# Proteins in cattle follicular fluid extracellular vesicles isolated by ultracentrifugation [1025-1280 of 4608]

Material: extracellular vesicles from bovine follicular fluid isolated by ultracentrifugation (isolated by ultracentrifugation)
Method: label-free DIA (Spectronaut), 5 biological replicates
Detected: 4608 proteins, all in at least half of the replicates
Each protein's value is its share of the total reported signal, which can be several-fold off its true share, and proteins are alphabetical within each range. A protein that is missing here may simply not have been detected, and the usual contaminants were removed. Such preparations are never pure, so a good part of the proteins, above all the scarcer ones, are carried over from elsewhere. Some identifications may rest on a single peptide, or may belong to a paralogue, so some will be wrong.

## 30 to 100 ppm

| Symbol | Protein id | Protein |
| --- | --- | --- |
| A0A4W2G7K2 | A0A4W2G7K2 | Midkine |
| A0A4W2H517 | A0A4W2H517 | CMP/dCMP-type deaminase domain-containing protein |
| A0A4W2HN84 | A0A4W2HN84 | Ig-like domain-containing protein |
| A0A4W2IFS3 | A0A4W2IFS3 | Hypoxanthine phosphoribosyltransferase |
| ABCF1 | A0A4W2FWU2 | ATP binding cassette subfamily F member 1 |
| ABCF2 | A0A4W2FWC1 | ATP binding cassette subfamily F member 2 |
| ABHD14A | A0A4W2HB72 | Abhydrolase domain containing 14A |
| ACACA | A0A4W2C8F3 | Acetyl-CoA carboxylase 1 |
| ADAMTS13 | A0A4W2F7Y8 | ADAM metallopeptidase with thrombospondin type 1 motif 13 |
| AHCYL1 | A0A4W2ERI2 | Adenosylhomocysteinase like 1 |
| ALDH2 | A0A4W2H0D3 | Aldehyde dehydrogenase 2 family member |
| ALDH4A1 | A0A4W2GY12 | Multifunctional fusion protein |
| ALDH7A1 | A0A4W2GES6 | aldehyde dehydrogenase (NAD(+)) |
| ALYREF | A0A4W2CAF8 | Aly/REF export factor |
| ANXA1 | A0A4W2HTZ0 | Annexin |
| ANXA4 | A0A4W2DI68 | Annexin |
| ANXA7 | A0A4W2G239 | Annexin |
| AP1G1 | A0A4W2H2S2 | AP-1 complex subunit gamma |
| AP3M1 | A0A4W2BXZ2 | AP-3 complex subunit mu-1 |
| ARHGAP36 | A0A4W2GIL4 | Rho GTPase activating protein 36 |
| ARHGDIA | A0A4W2EHS7 | Rho GDP dissociation inhibitor alpha |
| ARPC5 | A0A4W2H223 | Actin-related protein 2/3 complex subunit 5 |
| ASPN | A0A4W2HZN1 | Asporin |
| ATP6V1E1 | A0A4W2GUI3 | ATPase H+ transporting V1 subunit E1 |
| ATP6V1G1 | A0A4W2HCV4 | V-type proton ATPase subunit G |
| ATP7A | A0A4W2GVP5 | P-type Cu(+) transporter |
| BCAM | A0A4W2I4H5 | Basal cell adhesion molecule (Lutheran blood group) |
| BCL2L2 | A0A4W2D6A3 | BCL2 like 2 |
| BRD7 | A0A4W2FU20 | Bromodomain containing 7 |
| BSG | A0A4W2IGB9 | Basigin (Ok blood group) |
| C19H17orf49 | A0A4W2CQS2 | Chromosome 19 C17orf49 homolog |
| CACYBP | A0A4W2E6C9 | Calcyclin-binding protein |
| CALR | A0A4W2GNX7 | Calreticulin |
| CALU | A0A4W2DD00 | Calumenin |
| CAPNS1 | A0A4W2CF85 | Calpain small subunit 1 |
| CCDC138 | A0A4W2ECY1 | Coiled-coil domain containing 138 |
| CCDC80 | A0A4W2HVU9 | Coiled-coil domain containing 80 |
| CCN2 | A0A4W2EIG3 | Cellular communication network factor 2 |
| CD44 | A0A4W2FWZ6 | CD44 antigen |
| CDC40 | A0A4W2E3M6 | Cell division cycle 40 |
| CDK1 | A0A4W2I702 | Cyclin dependent kinase 1 |
| CHP1 | A0A4W2EJM0 | Calcineurin like EF-hand protein 1 |
| CIRBP | A0A4W2DCC6 | Cold-inducible RNA-binding protein |
| CLSTN1 | A0A4W2GEB5 | Calsyntenin 1 |
| CMAS | A0A4W2DD21 | N-acylneuraminate cytidylyltransferase |
| CNN3 | A0A4W2EPG6 | Calponin |
| CNOT3 | A0A4W2CMB0 | CCR4-NOT transcription complex subunit 3 |
| CNTN4 | A0A4W2IR07 | Contactin 4 |
| COG5 | A0A4W2IQQ6 | Conserved oligomeric Golgi complex subunit 5 |
| COLEC11 | A0A4W2D7N1 | Collectin subfamily member 11 |
| COPG2 | A0A4W2CUI2 | Coatomer subunit gamma |
| COPS3 | A0A4W2FM20 | COP9 signalosome subunit 3 |
| CORO1A | A0A4W2GQX0 | Coronin |
| CPNE3 | A0A4W2CUH4 | Copine 3 |
| CTBP1 | A0A4W2EQA2 | C-terminal binding protein 1 |
| CTNNB1 | A0A4W2BQK1 | Catenin beta 1 |
| CTPS1 | A0A4W2EW50 | CTP synthase |
| CTSC | A0A4W2FXB0 | Dipeptidyl peptidase 1 |
| CYBRD1 | A0A4W2IGX8 | Cytochrome b reductase 1 |
| DCN | A0A4W2FHC3 | Decorin |
| DCTN4 | A0A4W2F0T0 | Dynactin subunit 4 |
| DDB1 | A0A4W2HE67 | DNA damage-binding protein 1 |
| DKC1 | A0A4W2FL70 | Dyskerin pseudouridine synthase 1 |
| DYNLT3 | A0A4W2BTE0 | Dynein light chain Tctex-type 3 |
| EEFSEC | A0A4W2HE30 | Eukaryotic elongation factor, selenocysteine-tRNA specific |
| EIF2A | A0A4W2FCL3 | Eukaryotic translation initiation factor 2A |
| EIF2B1 | A0A4W2HXV3 | Translation initiation factor eIF-2B subunit alpha |
| EIF2S3 | A0A4W2GRC2 | protein-synthesizing GTPase |
| EIF3G | A0A4W2GVL7 | Eukaryotic translation initiation factor 3 subunit G |
| EIF4H | A0A4W2BM72 | Eukaryotic translation initiation factor 4H |
| EIPR1 | A0A4W2H827 | EARP and GARP complex-interacting protein 1 |
| EPDR1 | A0A4W2IK52 | Mammalian ependymin-related protein 1 |
| ERP29 | A0A4W2H1I5 | Endoplasmic reticulum resident protein 29 |
| ERP44 | A0A4W2EW39 | Endoplasmic reticulum protein 44 |
| ETFA | A0A4W2FMA0 | Electron transfer flavoprotein subunit alpha |
| ETHE1 | A0A4W2GCW2 | ETHE1 persulfide dioxygenase |
| EXOC3 | A0A4W2CJ08 | Exocyst complex component 3 |
| EXOC4 | A0A4W2EED5 | Exocyst complex component Sec8 |
| EXOSC3 | A0A4W2F8A1 | Ribosomal RNA-processing protein 40 |
| EXOSC4 | A0A4W2FDE1 | Exosome component 4 |
| EXOSC9 | A0A4W2H7I3 | Exosome complex component RRP45 |
| EXT2 | A0A4W2G4B4 | Exostosin glycosyltransferase 2 |
| FAM20C | A0A4W2I685 | FAM20C golgi associated secretory pathway kinase |
| FAM98A | A0A4W2E8F9 | Family with sequence similarity 98 member A |
| FDXR | A0A4W2F5N0 | NADPH:adrenodoxin oxidoreductase, mitochondrial |
| FEN1 | A0A4W2HCU4 | Flap endonuclease 1 |
| FKBP4 | A0A4W2GKH8 | peptidylprolyl isomerase |
| FLOT1 | A0A4W2HT02 | Flotillin |
| FOCAD | A0A4W2GSM4 | Focadhesin |
| FUBP1 | A0A4W2IIQ4 | Far upstream element binding protein 1 |
| G3BP2 | A0A4W2DSY0 | G3BP stress granule assembly factor 2 |
| GDI1 | A0A4W2HSV6 | Rab GDP dissociation inhibitor |
| GDI2 | A0A4W2CLS3 | Rab GDP dissociation inhibitor |
| GFPT1 | A0A4W2CYV8 | glutamine--fructose-6-phosphate transaminase (isomerizing) |
| GGH | A0A4W2E5S0 | folate gamma-glutamyl hydrolase |
| GIT1 | A0A4W2BPS3 | GIT ArfGAP 1 |
| GLIPR2 | A0A4W2CSS3 | GLI pathogenesis related 2 |
| GLOD4 | A0A4W2FXR4 | Nucleoredoxin |
| GLT8D1 | A0A4W2BN14 | Glycosyltransferase 8 domain containing 1 |
| GNAI3 | A0A4W2ERZ0 | G protein subunit alpha i3 |
| GNL1 | A0A4W2EFT1 | G protein nucleolar 1 (putative) |
| GPR55 | A0A4W2G1H7 | G protein-coupled receptor 55 |
| GPX4 | A0A4W2IJW1 | Glutathione peroxidase |
| GSR | A0A4W2BZC6 | Glutathione-disulfide reductase |
| HCFC1 | A0A4W2FQQ2 | Host cell factor C1 |
| HHIPL1 | A0A4W2G270 | HHIP like 1 |
| HIBADH | A0A4W2CR81 | 3-hydroxyisobutyrate dehydrogenase, mitochondrial |
| HNRNPA0 | A0A4W2HMD7 | Heterogeneous nuclear ribonucleoprotein A0 |
| HNRNPF | A0A4W2E1B9 | Heterogeneous nuclear ribonucleoprotein F |
| HNRNPH3 | A0A4W2GBR5 | Heterogeneous nuclear ribonucleoprotein H3 |
| HNRNPR | A0A4W2EW91 | Heterogeneous nuclear ribonucleoprotein R |
| HPSE | A0A4W2HW99 | Heparanase |
| HS6ST1 | A0A4W2F2P0 | Heparan-sulfate 6-O-sulfotransferase |
| HSPA13 | A0A4W2I979 | Heat shock 70 kDa protein 13 |
| IGF2 | A0A4W2GYD2 | Insulin-like growth factor II |
| ILK | A0A4W2CIF7 | Integrin-linked protein kinase |
| INPPL1 | A0A4W2EBB0 | Phosphatidylinositol 3,4,5-trisphosphate 5-phosphatase 2 |
| INSL3 | A0A4W2DW94 | Insulin-like 3 |
| INTS6 | A0A4W2C5X0 | Integrator complex subunit 6 |
| IPO4 | A0A4W2IIK3 | Importin 4 |
| IPO7 | A0A4W2G4P4 | Importin 7 |
| KCTD12 | A0A4W2F4N5 | Potassium channel tetramerization domain containing 12 |
| KIF21B | A0A4W2GFF2 | Kinesin family member 21B |
| KRAS | A0A4W2HAB6 | KRAS proto-oncogene, GTPase |
| LAMP1 | A0A4W2GP50 | Lysosomal associated membrane protein 1 |
| LAPTM4B | A0A4W2CT31 | Lysosomal protein transmembrane 4 beta |
| LNPEP | A0A4W2H5R9 | Leucyl and cystinyl aminopeptidase |
| LOC113879755 | A0A4W2GI43 | creatine kinase |
| LOC113880834 | A0A4W2GHJ3 | Cathelicidin-5 |
| LOC113882058 | A0A4W2FXA1 | BOLA class I histocompatibility antigen, alpha chain BL3-6 |
| LOC113885875 | A0A4W2GSY6 | Serum amyloid A protein |
| LOC113885942 | A0A4W2H559 | m7GpppX diphosphatase |
| LOC113892144 | A0A4W2DZR2 | NADH-cytochrome b5 reductase |
| LOC113893089 | A0A4W2EMT0 | Tubulin alpha chain |
| LOC113894103 | A0A4W2HZJ9 | Alcohol dehydrogenase 1C (class I), gamma polypeptide |
| LOC113895027 | A0A4W2IKM5 | Dynein light chain |
| LOC113905486 | A0A4W2CDS1 | Nuclear transport factor 2 |
| LOC113906501 | A0A4W2IG54 | Lymphotactin-like |
| LSM3 | A0A4W2BRS2 | U6 snRNA-associated Sm-like protein LSm3 |
| M6PR | A0A4W2E705 | Mannose-6-phosphate receptor, cation dependent |
| MAP7D2 | A0A4W2GW02 | MAP7 domain containing 2 |
| MAPK3 | A0A4W2GQ76 | Mitogen-activated protein kinase |
| MAPRE1 | A0A4W2EDG4 | Microtubule associated protein RP/EB family member 1 |
| MARCKS | A0A4W2FGF2 | Myristoylated alanine rich protein kinase C substrate |
| MASP1 | A0A4W2ERK9 | Mannan binding lectin serine peptidase 1 |
| MAT2A | A0A4W2HJF5 | S-adenosylmethionine synthase |
| MCAM | A0A4W2H4I3 | Melanoma cell adhesion molecule |
| MMP23B | A0A4W2FV01 | Matrix metallopeptidase 23B |
| MMS19 | A0A4W2EFF2 | MMS19 nucleotide excision repair protein |
| MOV10 | A0A4W2D8A9 | RNA helicase |
| MPDU1 | A0A4W2I7V3 | Mannose-P-dolichol utilization defect 1 protein |
| MPST | A0A4W2IH51 | Sulfurtransferase |
| MTMR12 | A0A4W2E9H9 | Golgi phosphoprotein 3 |
| MTOR | A0A4W2CTG3 | Serine/threonine-protein kinase mTOR |
| MYO1D | A0A4W2DME1 | Myosin ID |
| NAA15 | A0A4W2FG48 | N(alpha)-acetyltransferase 15, NatA auxiliary subunit |
| NACA | A0A4W2CPB2 | Nascent polypeptide associated complex subunit alpha |
| NCAPD2 | A0A4W2GFV8 | Condensin complex subunit 1 |
| NCAPG2 | A0A4W2G5Z9 | Non-SMC condensin II complex subunit G2 |
| NIBAN1 | A0A4W2GY27 | Niban apoptosis regulator 1 |
| NID2 | A0A4W2GLW4 | Nidogen 2 |
| NMRAL1 | A0A4W2FD60 | NmrA like redox sensor 1 |
| NRAS | A0A4W2HW91 | NRAS proto-oncogene, GTPase |
| NSFL1C | A0A4W2GPG3 | NSFL1 cofactor p47 |
| NUDC | A0A4W2FAY2 | Nuclear migration protein nudC |
| NUDT11 | A0A4W2C4J2 | diphosphoinositol-polyphosphate diphosphatase |
| NUMA1 | A0A4W2GVW2 | Nuclear mitotic apparatus protein 1 |
| OPLAH | A0A4W2FE31 | 5-oxoprolinase, ATP-hydrolysing |
| PAIP1 | A0A4W2CED9 | Poly(A) binding protein interacting protein 1 |
| PCOLCE2 | A0A4W2EYJ6 | Procollagen C-endopeptidase enhancer 2 |
| PDCD4 | A0A4W2G0T1 | Programmed cell death protein 4 |
| PGLYRP2 | A0A4W2G411 | Peptidoglycan recognition protein 2 |
| PLAA | A0A4W2GZM8 | Phospholipase A2 activating protein |
| PLOD2 | A0A4W2EY74 | procollagen-lysine 5-dioxygenase |
| POFUT2 | A0A4W2GAA0 | GDP-fucose protein O-fucosyltransferase 2 |
| POR | A0A4W2BLT3 | NADPH--cytochrome P450 reductase |
| PPP1CB | A0A4W2F7R1 | Serine/threonine-protein phosphatase |
| PPP1R9B | A0A4W2H9M6 | Protein phosphatase 1 regulatory subunit 9B |
| PPP2R1B | A0A4W2BWJ1 | Protein phosphatase 2 scaffold subunit Abeta |
| PPP2R2A | A0A4W2GUL6 | Serine/threonine-protein phosphatase 2A 55 kDa regulatory subunit B |
| PRKACB | A0A4W2DJ25 | cAMP-dependent protein kinase |
| PRMT5 | A0A4W2GRM1 | Protein arginine N-methyltransferase 5 |
| PRPF4B | A0A4W2C6T7 | Serine/threonine-protein kinase PRP4 homolog |
| PRPSAP1 | A0A4W2C6D8 | Phosphoribosyl pyrophosphate synthetase associated protein 1 |
| PRUNE1 | A0A4W2H2W3 | Prune exopolyphosphatase 1 |
| PSMB10 | A0A4W2I9D9 | Proteasome subunit beta |
| PTK7 | A0A4W2F958 | Protein tyrosine kinase 7 (inactive) |
| PTN | A0A4W2CVK7 | Pleiotrophin |
| QTRT1 | A0A4W2F3H2 | Queuine tRNA-ribosyltransferase catalytic subunit 1 |
| RAB21 | A0A4W2DBM8 | Ras-related protein Rab-21 |
| RAB35 | A0A4W2H6C9 | RAB35, member RAS oncogene family |
| RABL6 | A0A4W2H4V6 | Coiled-coil domain containing 183 |
| RAD23B | A0A4W2D2B6 | UV excision repair protein RAD23 |
| RAP2B | A0A4W2EXK1 | Ras-related protein Rap-2 |
| RBM4 | A0A4W2I3B6 | RNA-binding protein 4 |
| RBMX | A0A4W2GVM2 | RNA binding motif protein X-linked |
| RCC2 | A0A4W2EXV5 | Regulator of chromosome condensation 2 |
| RER1 | A0A4W2FXY4 | Protein RER1 |
| RHEB | A0A4W2ET35 | Ras homolog, mTORC1 binding |
| RPS21 | A0A4W2GHM6 | Small ribosomal subunit protein eS21 |
| RPS7 | A0A4W2ILF8 | 40S ribosomal protein S7 |
| RRBP1 | A0A4W2FEJ3 | Ribosome binding protein 1 |
| RTN3 | A0A4W2E8T0 | Reticulon |
| SART3 | A0A4W2F4Q9 | Spliceosome associated factor 3, U4/U6 recycling protein |
| SEC11A | A0A4W2C5Y3 | Signal peptidase complex catalytic subunit SEC11 |
| SEPTIN9 | A0A4W2FAC8 | Septin 9 |
| SF3A3 | A0A4W2H509 | Splicing factor 3a subunit 3 |
| SGSM2 | A0A4W2BLI9 | Small G protein signaling modulator 2 |
| SLC2A1 | A0A4W2EWE2 | Solute carrier family 2, facilitated glucose transporter member 1 |
| SLC39A14 | A0A4W2D8M0 | Solute carrier family 39 member 14 |
| SMARCA5 | A0A4W2FCJ1 | SWI/SNF related, matrix associated, actin dependent regulator of chromatin, subfamily a, member 5 |
| SMC2 | A0A4W2D2T2 | Structural maintenance of chromosomes protein |
| SMS | A0A4W2GRL3 | Spermine synthase |
| SNRPA1 | A0A4W2FS42 | Small nuclear ribonucleoprotein polypeptide A' |
| SNRPD2 | A0A4W2GPT6 | Small nuclear ribonucleoprotein Sm D2 |
| SPATA5 | A0A4W2HJV7 | Spermatogenesis associated 5 |
| SPR | A0A4W2FDE5 | Sepiapterin reductase |
| SPRYD7 | A0A4W2GE08 | SPRY domain-containing protein 7 |
| SPTAN1 | A0A4W2FYN5 | Spectrin alpha, non-erythrocytic 1 |
| SPTBN1 | A0A4W2I3M8 | Spectrin beta chain |
| SRP72 | A0A4W2FAI9 | Signal recognition particle subunit SRP72 |
| SRSF1 | A0A4W2H1B4 | Serine/arginine-rich splicing factor 1 |
| SRSF6 | A0A4W2CY69 | Serine and arginine rich splicing factor 6 |
| SSR4 | A0A4W2HKT7 | Translocon-associated protein subunit delta |
| SSRP1 | A0A4W2GMV3 | FACT complex subunit SSRP1 |
| SUCLG1 | A0A4W2CBS2 | Succinate--CoA ligase |
| SUPT16H | A0A4W2GLL5 | FACT complex subunit |
| SURF4 | A0A4W2F6C3 | Surfeit locus protein 4 |
| SYNE1 | A0A4W2GAK0 | Spectrin repeat containing nuclear envelope protein 1 |
| TAB1 | A0A4W2H381 | TGF-beta activated kinase 1 (MAP3K7) binding protein 1 |
| TBC1D32 | A0A4W2E2I7 | TBC1 domain family member 32 |
| TCN2 | A0A4W2FB63 | Transcobalamin 2 |
| THRAP3 | A0A4W2IEY7 | Thyroid hormone receptor associated protein 3 |
| THYN1 | A0A4W2E5Q3 | Thymocyte nuclear protein 1 |
| TMBIM1 | A0A4W2GN82 | Transmembrane BAX inhibitor motif containing 1 |
| TMED3 | A0A4W2FZR9 | Transmembrane p24 trafficking protein 3 |
| TNS3 | A0A4W2G5S0 | Tensin 3 |
| TP53BP1 | A0A4W2CBU8 | Tumor protein p53 binding protein 1 |
| TRA2A | A0A4W2DCF4 | Transformer 2 alpha homolog |
| TRA2B | A0A4W2ERV8 | Transformer 2 beta homolog |
| TTLL12 | A0A4W2HAX4 | Tubulin tyrosine ligase like 12 |
| TUBB6 | A0A4W2E9H1 | Tubulin beta chain |
| TUBG1 | A0A4W2CGN4 | Tubulin gamma chain |
| TUBGCP4 | A0A4W2GJE5 | Gamma-tubulin complex component |
| UBE3A | A0A4W2EIA6 | Ubiquitin-protein ligase E3A |
| UFL1 | A0A4W2F4C4 | E3 UFM1-protein ligase 1 |
| UGP2 | A0A4W2FE06 | UTP--glucose-1-phosphate uridylyltransferase |
| UMPS | A0A4W2EPC3 | Uridine 5'-monophosphate synthase |
| USP40 | A0A4W2DTY0 | Ubiquitin specific peptidase 40 |
| UTRN | A0A4W2GPK7 | Utrophin |
| VAPB | A0A4W2GMZ3 | VAMP associated protein B and C |
| WDR26 | A0A4W2H399 | WD repeat domain 26 |
| XPO5 | A0A4W2HAX0 | Exportin 5 |
| YARS1 | A0A4W2FT30 | Tyrosine--tRNA ligase |
| YBX3 | A0A4W2DAZ4 | Y-box binding protein 3 |
| ZNF771 | A0A4W2DMG5 | Zinc finger protein 771 |